LOC100217145 peptidylprolyl isomerase in Zea mays [A0A804PNS7]

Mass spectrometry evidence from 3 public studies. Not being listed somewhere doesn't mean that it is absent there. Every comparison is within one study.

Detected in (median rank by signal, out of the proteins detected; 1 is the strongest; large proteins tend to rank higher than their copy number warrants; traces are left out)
- leaf: no. 350 of 1500 (3 studies, 150 to 530)

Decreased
- leaves of popcorn maize seedlings of the osmotic-tolerant inbred line 1824-2; PEG osmotic stress vs control in tolerant line: 2.1× (n=3)
- leaves of popcorn maize seedlings of the osmotic-sensitive inbred line 1877-3; PEG osmotic stress vs control in sensitive line: 18× (n=3)